**Felis catus NDRG1 (N-myc downstream-regulated gene 1 protein)**

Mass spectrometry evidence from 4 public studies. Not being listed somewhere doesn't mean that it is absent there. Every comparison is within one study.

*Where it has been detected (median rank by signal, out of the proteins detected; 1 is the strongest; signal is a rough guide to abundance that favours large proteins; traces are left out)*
renal medulla	#380 of 2400 (1 study)
renal cortex	#450 of 2600 (1 study)
brain	#400 of 1300 (1 study)
connective tissue	#610 of 1800 (1 study)
oocytes	#1400 of 3200 (1 study)